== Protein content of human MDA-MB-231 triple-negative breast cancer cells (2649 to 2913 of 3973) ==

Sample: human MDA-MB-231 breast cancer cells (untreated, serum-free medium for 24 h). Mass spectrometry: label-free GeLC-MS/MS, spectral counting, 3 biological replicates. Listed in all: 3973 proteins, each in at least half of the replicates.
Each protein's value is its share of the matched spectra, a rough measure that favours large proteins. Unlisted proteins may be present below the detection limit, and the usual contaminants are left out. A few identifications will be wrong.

2649. ADRM1 – Proteasomal ubiquitin receptor ADRM1	58 ppm
2650. LRPAP1 – Alpha-2-macroglobulin receptor-associated protein	58 ppm
2651. ZC3H11A/ZC3H11B – Zinc finger CCCH domain-containing protein 11A	58 ppm
2652. NDUFA5 – NADH dehydrogenase [ubiquinone] 1 alpha subcomplex subunit 5	58 ppm
2653. RPA2 – Replication protein A 32 kDa subunit	58 ppm
2654. AK6 – Adenylate kinase isoenzyme 6	58 ppm
2655. H6PD – GDH/6PGL endoplasmic bifunctional protein	58 ppm
2656. ITGB5 – Integrin beta-5	58 ppm
2657. GOPC – Golgi-associated PDZ and coiled-coil motif-containing protein	58 ppm
2658. SERPINB8/SERPINI2 – Serpin B8	58 ppm
2659. EMC7 – Endoplasmic reticulum membrane protein complex subunit 7	58 ppm
2660. SCYL2 – SCY1-like protein 2	58 ppm
2661. RAB35/RAB30/RAB37 – Ras-related protein Rab-35	58 ppm
2662. NME7 – Nucleoside diphosphate kinase homolog 7	58 ppm
2663. UQCRQ – Cytochrome b-c1 complex subunit 8	58 ppm
2664. GALNT3 – Polypeptide N-acetylgalactosaminyltransferase 3	58 ppm
2665. RAB5B – Ras-related protein Rab-5B	58 ppm
2666. CLIC6/CLIC5 – Chloride intracellular channel protein 6	58 ppm
2667. TAX1BP3 – Tax1-binding protein 3	58 ppm
2668. PYCR1 – Pyrroline-5-carboxylate reductase 1, mitochondrial	58 ppm
2669. MSRA – Mitochondrial peptide methionine sulfoxide reductase	58 ppm
2670. PPIG – Peptidyl-prolyl cis-trans isomerase G	58 ppm
2671. DDX52 – Probable ATP-dependent RNA helicase DDX52	58 ppm
2672. CPSF3 – Cleavage and polyadenylation specificity factor subunit 3	58 ppm
2673. NOL3 – Nucleolar protein 3	58 ppm
2674. CAMK2G – Calcium/calmodulin-dependent protein kinase type II subunit gamma	58 ppm
2675. VPS25 – Vacuolar protein-sorting-associated protein 25	58 ppm
2676. TBC1D10B – TBC1 domain family member 10B	57 ppm
2677. NOTCH2/NOTCH2NLC/NOTCH2NLB/… – Neurogenic locus notch homolog protein 2	57 ppm
2678. IAH1 – Isoamyl acetate-hydrolyzing esterase 1 homolog	57 ppm
2679. XRCC1 – DNA repair protein XRCC1	57 ppm
2680. HTATSF1 – 17S U2 SnRNP complex component HTATSF1	57 ppm
2681. LSM4 – U6 snRNA-associated Sm-like protein LSm4	57 ppm
2682. TACO1 – Translational activator of cytochrome c oxidase 1	57 ppm
2683. EHBP1 – EH domain-binding protein 1	57 ppm
2684. AASS – Alpha-aminoadipic semialdehyde synthase, mitochondrial	57 ppm
2685. TMED5 – Transmembrane emp24 domain-containing protein 5	57 ppm
2686. CWF19L1 – CWF19-like protein 1	57 ppm
2687. NOL10 – Nucleolar protein 10	57 ppm
2688. PPIL4 – Peptidyl-prolyl cis-trans isomerase-like 4	57 ppm
2689. MRPL47 – Large ribosomal subunit protein uL29m	57 ppm
2690. COMMD8 – COMM domain-containing protein 8	57 ppm
2691. IQSEC2 – IQ motif and SEC7 domain-containing protein 2	57 ppm
2692. RIPK1 – Receptor-interacting serine/threonine-protein kinase 1	57 ppm
2693. IMP3 – U3 small nucleolar ribonucleoprotein protein IMP3	56 ppm
2694. NIPSNAP1 – Protein NipSnap homolog 1	56 ppm
2695. RHOT2 – Mitochondrial Rho GTPase 2	56 ppm
2696. GLYR1 – Cytokine-like nuclear factor N-PAC	56 ppm
2697. MAP2K3/MAP2K6 – Dual specificity mitogen-activated protein kinase kinase 3	55 ppm
2698. MLKL – Mixed lineage kinase domain-like protein	54 ppm
2699. UBA5 – Ubiquitin-like modifier-activating enzyme 5	54 ppm
2700. DIAPH3 – Protein diaphanous homolog 3	54 ppm
2701. DCXR – L-xylulose reductase	54 ppm
2702. SLC25A20 – Mitochondrial carnitine/acylcarnitine carrier protein	54 ppm
2703. AAR2 – Protein AAR2 homolog	54 ppm
2704. CENPF – Centromere protein F	54 ppm
2705. PPIC – Peptidyl-prolyl cis-trans isomerase C	54 ppm
2706. MYDGF – Myeloid-derived growth factor	54 ppm
2707. THOC6 – THO complex subunit 6	54 ppm
2708. GSK3A – Glycogen synthase kinase-3 alpha	54 ppm
2709. IFIT5 – Interferon-induced protein with tetratricopeptide repeats 5	54 ppm
2710. PRKACA/PRKACG – cAMP-dependent protein kinase catalytic subunit alpha	54 ppm
2711. BRAT1 – Integrator complex assembly factor BRAT1	54 ppm
2712. RER1 – Protein RER1	54 ppm
2713. CD99L2 – CD99 antigen-like protein 2	54 ppm
2714. INTS1 – Integrator complex subunit 1	54 ppm
2715. LZIC – Protein LZIC	54 ppm
2716. UTP15 – U3 small nucleolar RNA-associated protein 15 homolog	54 ppm
2717. FAHD2A/FAHD2B – Oxaloacetate tautomerase FAHD2A, mitochondrial	54 ppm
2718. C2CD2L – Phospholipid transfer protein C2CD2L	54 ppm
2719. DOCK9 – Dedicator of cytokinesis protein 9	54 ppm
2720. AAMP – Angio-associated migratory cell protein	54 ppm
2721. ESF1 – ESF1 homolog	53 ppm
2722. DRG2 – Developmentally-regulated GTP-binding protein 2	53 ppm
2723. POLDIP2 – Polymerase delta-interacting protein 2	53 ppm
2724. GNAI1 – Guanine nucleotide-binding protein G(i) subunit alpha-1	53 ppm
2725. SEH1L – Nucleoporin SEH1	53 ppm
2726. DUS3L – tRNA-dihydrouridine(47) synthase [NAD(P)(+)]-like	53 ppm
2727. RSF1 – Remodeling and spacing factor 1	53 ppm
2728. ECT2 – Protein ECT2	53 ppm
2729. BCL2L1 – Bcl-2-like protein 1	53 ppm
2730. NUDT16L1 – Tudor-interacting repair regulator protein	53 ppm
2731. PPOX – Protoporphyrinogen oxidase	53 ppm
2732. RPL39P5/RPL39 – Putative ribosomal protein eL39-like 5	53 ppm
2733. KIAA1217 – Sickle tail protein homolog	53 ppm
2734. PITPNA – Phosphatidylinositol transfer protein alpha isoform	53 ppm
2735. MACROD1 – ADP-ribose glycohydrolase MACROD1	53 ppm
2736. NCBP3 – Nuclear cap-binding protein subunit 3	53 ppm
2737. SEL1L – Protein sel-1 homolog 1	53 ppm
2738. CCNK – Cyclin-K	53 ppm
2739. FAHD1 – Oxaloacetate tautomerase FAHD1, mitochondrial	53 ppm
2740. PEX14 – Peroxisomal membrane protein PEX14	53 ppm
2741. LGALS8 – Galectin-8	53 ppm
2742. PSMG2 – Proteasome assembly chaperone 2	53 ppm
2743. Mgu – Uroporphyrinogen-III synthase	53 ppm
2744. ACTR1B – Beta-centractin	53 ppm
2745. ATG9A – Autophagy-related protein 9A	53 ppm
2746. MPST – 3-mercaptopyruvate sulfurtransferase	53 ppm
2747. MMP24OS – Protein MMP24OS	53 ppm
2748. ACOT13 – Acyl-coenzyme A thioesterase 13	53 ppm
2749. NOP16 – Nucleolar protein 16	53 ppm
2750. HSPA13 – Heat shock 70 kDa protein 13	53 ppm
2751. SPANXC/SPANXD – Sperm protein associated with the nucleus on the X chromosome C	53 ppm
2752. SRA1 – Steroid receptor RNA activator 1	53 ppm
2753. DCUN1D1 – DCN1-like protein 1	53 ppm
2754. CDA – Cytidine deaminase	53 ppm
2755. SLC35B2 – Adenosine 3'-phospho 5'-phosphosulfate transporter 1	53 ppm
2756. POLR1B – DNA-directed RNA polymerase I subunit RPA2	53 ppm
2757. RBM42 – RNA-binding protein 42	53 ppm
2758. COG2 – Conserved oligomeric Golgi complex subunit 2	53 ppm
2759. ARL6IP4 – ADP-ribosylation factor-like protein 6-interacting protein 4	53 ppm
2760. BCAM – Basal cell adhesion molecule	53 ppm
2761. EMC8 – ER membrane protein complex subunit 8	53 ppm
2762. RELCH – RAB11-binding protein RELCH	53 ppm
2763. PURB/PURG – Transcriptional regulator protein Pur-beta	53 ppm
2764. TMEM245 – Transmembrane protein 245	53 ppm
2765. PROCR – Endothelial protein C receptor	53 ppm
2766. IVD – Isovaleryl-CoA dehydrogenase, mitochondrial	53 ppm
2767. ADAM17 – Disintegrin and metalloproteinase domain-containing protein 17	53 ppm
2768. UBE4A – Ubiquitin conjugation factor E4 A	53 ppm
2769. ABRAXAS2 – BRISC complex subunit Abraxas 2	53 ppm
2770. RNPS1 – RNA-binding protein with serine-rich domain 1	53 ppm
2771. RBM27 – RNA-binding protein 27	53 ppm
2772. TBPL1 – TATA box-binding protein-like 1	53 ppm
2773. KDSR – 3-ketodihydrosphingosine reductase	53 ppm
2774. MTA1 – Metastasis-associated protein MTA1	53 ppm
2775. BAZ2A – Bromodomain adjacent to zinc finger domain protein 2A	53 ppm
2776. CHUK – Inhibitor of nuclear factor kappa-B kinase subunit alpha	53 ppm
2777. BICC1 – Protein bicaudal C homolog 1	53 ppm
2778. BRIX1 – Ribosome biogenesis protein BRX1 homolog	53 ppm
2779. BIN1 – Myc box-dependent-interacting protein 1	53 ppm
2780. MROH1 – Maestro heat-like repeat-containing protein family member 1	53 ppm
2781. APPL2 – DCC-interacting protein 13-beta	53 ppm
2782. ATP6V0D1 – V-type proton ATPase subunit d 1	52 ppm
2783. WDR33 – pre-mRNA 3' end processing protein WDR33	52 ppm
2784. GRK2/GRK3 – Beta-adrenergic receptor kinase 1	52 ppm
2785. USP48 – Ubiquitin carboxyl-terminal hydrolase 48	52 ppm
2786. KRAS – GTPase KRas	52 ppm
2787. SRSF5 – Serine/arginine-rich splicing factor 5	52 ppm
2788. DDX39A – ATP-dependent RNA helicase DDX39A	52 ppm
2789. UBE3A – Ubiquitin-protein ligase E3A	52 ppm
2790. EBNA1BP2 – Probable rRNA-processing protein EBP2	52 ppm
2791. NBN – Nibrin	52 ppm
2792. SYTL2 – Synaptotagmin-like protein 2	52 ppm
2793. EXOC6 – Exocyst complex component 6	52 ppm
2794. MTR – Methionine synthase	52 ppm
2795. STRN3 – Striatin-3	52 ppm
2796. PQBP1 – Polyglutamine-binding protein 1	52 ppm
2797. RBM19 – Probable RNA-binding protein 19	52 ppm
2798. FARP1 – FERM, ARHGEF and pleckstrin domain-containing protein 1	52 ppm
2799. ATP5ME – ATP synthase F(0) complex subunit e, mitochondrial	52 ppm
2800. PIK3C2A – Phosphatidylinositol 4-phosphate 3-kinase C2 domain-containing subunit alpha	52 ppm
2801. COMMD9 – COMM domain-containing protein 9	52 ppm
2802. RBM6 – RNA-binding protein 6	52 ppm
2803. ATP6V1E1/ATP6V1E2 – V-type proton ATPase subunit E 1	52 ppm
2804. CNPY3 – Protein canopy homolog 3	52 ppm
2805. TMEM106B – Transmembrane protein 106B	52 ppm
2806. DDX10 – Probable ATP-dependent RNA helicase DDX10	52 ppm
2807. GALNT1 – Polypeptide N-acetylgalactosaminyltransferase 1	52 ppm
2808. COL7A1 – Collagen alpha-1(VII) chain	52 ppm
2809. RAPGEF6 – Rap guanine nucleotide exchange factor 6	52 ppm
2810. CCS – Copper chaperone for superoxide dismutase	52 ppm
2811. RPS29 – Small ribosomal subunit protein uS14	52 ppm
2812. NDUFA13 – NADH dehydrogenase [ubiquinone] 1 alpha subcomplex subunit 13	52 ppm
2813. SLC25A22 – Mitochondrial glutamate carrier 1	52 ppm
2814. RETREG3 – Reticulophagy regulator 3	52 ppm
2815. RPIA – Ribose-5-phosphate isomerase	52 ppm
2816. KCTD12/KCTD8 – BTB/POZ domain-containing protein KCTD12	52 ppm
2817. KANK2 – KN motif and ankyrin repeat domain-containing protein 2	52 ppm
2818. GTF3C5 – General transcription factor 3C polypeptide 5	52 ppm
2819. SLC35A2 – UDP-galactose translocator	52 ppm
2820. ARHGEF7 – Rho guanine nucleotide exchange factor 7	52 ppm
2821. S100A4 – Protein S100-A4	52 ppm
2822. OSBPL9 – Oxysterol-binding protein-related protein 9	52 ppm
2823. BMS1 – Ribosome biogenesis protein BMS1 homolog	51 ppm
2824. WDR3 – WD repeat-containing protein 3	51 ppm
2825. PTRHD1 – Putative peptidyl-tRNA hydrolase PTRHD1	51 ppm
2826. ARHGAP45 – Rho GTPase-activating protein 45	51 ppm
2827. GSTT2/GSTT2B/GSTT1 – Glutathione S-transferase theta-2	51 ppm
2828. TOMM20 – Mitochondrial import receptor subunit TOM20 homolog	51 ppm
2829. UBLCP1 – Ubiquitin-like domain-containing CTD phosphatase 1	51 ppm
2830. MBP – Myelin basic protein	51 ppm
2831. BTN2A1/BTN2A2 – Butyrophilin subfamily 2 member A1	51 ppm
2832. EPN1/EPN3 – Epsin-1	51 ppm
2833. UBL4A – Ubiquitin-like protein 4A	51 ppm
2834. PPP2R1B – Serine/threonine-protein phosphatase 2A 65 kDa regulatory subunit A beta isoform	51 ppm
2835. PCSK9 – Proprotein convertase subtilisin/kexin type 9	51 ppm
2836. ZWILCH – Protein zwilch homolog	51 ppm
2837. SHOC2 – Leucine-rich repeat protein SHOC-2	51 ppm
2838. FKBP9/FKBP9P1 – Peptidyl-prolyl cis-trans isomerase FKBP9	51 ppm
2839. DYNLT3 – Dynein light chain Tctex-type 3	50 ppm
2840. EIF2D – Eukaryotic translation initiation factor 2D	50 ppm
2841. PLAT – Tissue-type plasminogen activator	50 ppm
2842. PBK – Lymphokine-activated killer T-cell-originated protein kinase	49 ppm
2843. GRN – Progranulin	49 ppm
2844. NDUFA10 – NADH dehydrogenase [ubiquinone] 1 alpha subcomplex subunit 10, mitochondrial	49 ppm
2845. LNPK – Endoplasmic reticulum junction formation protein lunapark	49 ppm
2846. SNX8 – Sorting nexin-8	49 ppm
2847. ZNF638 – Zinc finger protein 638	49 ppm
2848. RNF114 – E3 ubiquitin-protein ligase RNF114	49 ppm
2849. PEX11B – Peroxisomal membrane protein 11B	49 ppm
2850. CDKN2C – Cyclin-dependent kinase 4 inhibitor C	48 ppm
2851. ANKRD17 – Ankyrin repeat domain-containing protein 17	48 ppm
2852. LAMC2 – Laminin subunit gamma-2	48 ppm
2853. LSM14B – Protein LSM14 homolog B	48 ppm
2854. DYNLT1 – Dynein light chain Tctex-type 1	48 ppm
2855. TAGLN – Transgelin	48 ppm
2856. TSNAX – Translin-associated protein X	48 ppm
2857. NUBP1/ADGB – Cytosolic Fe-S cluster assembly factor NUBP1	48 ppm
2858. VKORC1L1 – Vitamin K epoxide reductase complex subunit 1-like protein 1	48 ppm
2859. TEX264 – Testis-expressed protein 264	48 ppm
2860. PMPCA – Mitochondrial-processing peptidase subunit alpha	48 ppm
2861. UBE2C – Ubiquitin-conjugating enzyme E2 C	48 ppm
2862. PPIE – Peptidyl-prolyl cis-trans isomerase E	48 ppm
2863. AAAS – Aladin	48 ppm
2864. DERL1 – Derlin-1	48 ppm
2865. STX4 – Syntaxin-4	48 ppm
2866. TAPBP – Tapasin	48 ppm
2867. MICAL1 – [F-actin]-monooxygenase MICAL1	48 ppm
2868. COMMD5 – COMM domain-containing protein 5	48 ppm
2869. RAB4A – Ras-related protein Rab-4A	48 ppm
2870. SSU72 – RNA polymerase II subunit A C-terminal domain phosphatase SSU72	48 ppm
2871. ERLIN2 – Erlin-2	48 ppm
2872. CD2BP2 – CD2 antigen cytoplasmic tail-binding protein 2	48 ppm
2873. NDUFA4 – Cytochrome c oxidase subunit NDUFA4	48 ppm
2874. C2CD5 – C2 domain-containing protein 5	48 ppm
2875. LENG8 – Leukocyte receptor cluster member 8	48 ppm
2876. NDUFA2 – NADH dehydrogenase [ubiquinone] 1 alpha subcomplex subunit 2	48 ppm
2877. NPM3 – Nucleoplasmin-3	48 ppm
2878. CAV2 – Caveolin-2	48 ppm
2879. NIT1 – Deaminated glutathione amidase	48 ppm
2880. NELFCD – Negative elongation factor C/D	48 ppm
2881. WDR75 – WD repeat-containing protein 75	48 ppm
2882. KIF23 – Kinesin-like protein KIF23	48 ppm
2883. VPS51 – Vacuolar protein sorting-associated protein 51 homolog	48 ppm
2884. FNDC3A – Fibronectin type-III domain-containing protein 3A	48 ppm
2885. ADPGK – ADP-dependent glucokinase	48 ppm
2886. ERCC6L – DNA excision repair protein ERCC-6-like	48 ppm
2887. LANCL2 – LanC-like protein 2	48 ppm
2888. TBC1D13 – TBC1 domain family member 13	48 ppm
2889. TFPI – Tissue factor pathway inhibitor	48 ppm
2890. GCA – Grancalcin	48 ppm
2891. LIMS1/LIMS2 – LIM and senescent cell antigen-like-containing domain protein 1	48 ppm
2892. MRPS17 – Small ribosomal subunit protein uS17m	47 ppm
2893. GDF15 – Growth/differentiation factor 15	47 ppm
2894. MFGE8 – Lactadherin	47 ppm
2895. PDXP – Chronophin	47 ppm
2896. SEC61B – Protein transport protein Sec61 subunit beta	47 ppm
2897. SNAPIN – SNARE-associated protein Snapin	47 ppm
2898. HNRNPH2 – Heterogeneous nuclear ribonucleoprotein H2	47 ppm
2899. RAB2B – Ras-related protein Rab-2B	47 ppm
2900. CIAO1 – Probable cytosolic iron-sulfur protein assembly protein CIAO1	47 ppm
2901. SUCLA2 – Succinate--CoA ligase [ADP-forming] subunit beta, mitochondrial	47 ppm
2902. RCN2 – Reticulocalbin-2	47 ppm
2903. MRPS11 – Small ribosomal subunit protein uS11m	47 ppm
2904. VPS13A – Intermembrane lipid transfer protein VPS13A	47 ppm
2905. TXNIP – Thioredoxin-interacting protein	47 ppm
2906. MRRF – Ribosome-recycling factor, mitochondrial	47 ppm
2907. PPP1R21 – Protein phosphatase 1 regulatory subunit 21	47 ppm
2908. CRABP2 – Cellular retinoic acid-binding protein 2	47 ppm
2909. MIX23 – Protein MIX23	47 ppm
2910. LIMD1 – LIM domain-containing protein 1	47 ppm
2911. RBMS1/RBMS3 – RNA-binding motif, single-stranded-interacting protein 1	47 ppm
2912. WAC – WW domain-containing adapter protein with coiled-coil	47 ppm
2913. POLR2G – DNA-directed RNA polymerase II subunit RPB7	47 ppm